**YWHAG (14-3-3 protein gamma), Bos taurus [P68252]**

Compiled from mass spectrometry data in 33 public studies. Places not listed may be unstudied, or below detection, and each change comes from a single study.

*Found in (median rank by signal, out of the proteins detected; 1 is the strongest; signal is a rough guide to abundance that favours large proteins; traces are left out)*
• myoblasts — #83 of 4800 (1 study)
• cerebral cortex — #64 of 1200 (1 study)
• vitreous humor — #82 of 1200 (1 study)
• cumulus cells — #120 of 2100 (1 study)
• testis — #180 of 4400 (1 study)
• granulosa cells — #190 of 4100 (1 study)
• skeletal muscle — #93 of 580 (2 studies, 57 to 130)
• longissimus thoracis muscle — #110 of 600 (1 study)
• corpus luteum — #210 of 1700 (1 study)
• endometrial epithelial cells — #260 of 1700 (1 study)
• blastocyst — #320 of 2200 (2 studies, 170 to 460)
• oocytes — #190 of 700 (2 studies, 100 to 280)
• anterior pituitary — #440 of 3800 (1 study)
• MDBK cells (Bos taurus with Caprine alphaherpesvirus 1) — #410 of 3100 (1 study)
• MDBK cells — #420 of 3100 (1 study)
• milk somatic cells — #310 of 1500 (1 study)
• 8-12 cell embryo — #340 of 1600 (1 study)
• submandibular gland — #480 of 3100 (1 study)
• milk — #180 of 410 (1 study)
• arcuate nucleus — #660 of 4300 (1 study)
• embryo — #430 of 1700 (1 study)
• 4-6 cell embryo — #430 of 1600 (1 study)
• milk (Bos mutus with Bos taurus) — #240 of 410 (1 study)
• rumen epithelium — #740 of 3000 (1 study)
• kidney — #980 of 5200 (1 study)
• sperm — #950 of 1700 (3 studies, 860 to 1000)

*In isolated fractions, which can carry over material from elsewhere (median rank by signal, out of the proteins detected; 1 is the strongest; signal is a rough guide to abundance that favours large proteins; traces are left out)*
• ovarian medulla, decellularized extracellular matrix — #100 of 2200 (1 study)
• vitreous humor, extracellular vesicles — #78 of 970 (1 study)
• ovarian cortex, decellularized extracellular matrix — #160 of 1900 (1 study)
• oviduct, decellularized extracellular matrix — #190 of 2500 (1 study)
• endometrium, decellularized extracellular matrix — #180 of 1900 (1 study)
• lens cortex, soluble fraction — #110 of 710 (1 study)
• uterine fluid, extracellular vesicles — #220 of 2100 (1 study)
• rod outer segments, membranes — #280 of 2900 (1 study)
• lens cortex, insoluble fraction — #280 of 1200 (1 study)
• heart, mitochondria — #510 of 3500 (1 study)

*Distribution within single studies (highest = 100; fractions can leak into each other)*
• ovarian medulla decellularized extracellular matrix 100, ovarian cortex decellularized extracellular matrix 60, oviduct decellularized extracellular matrix 45, endometrium decellularized extracellular matrix 43

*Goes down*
• mechanical injury vs uninjured [culture medium of knee articular cartilage explants from 1-2-week-old calves]: 1.9× (n=3)
• injury plus cytokines vs untreated [culture medium of knee articular cartilage explants from 1-2-week-old calves]: 1.5× (n=3)

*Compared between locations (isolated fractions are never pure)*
• ovarian cortex vs ovarian medulla [Bos taurus decellularized extracellular matrix]: 1.6× lower (n=10)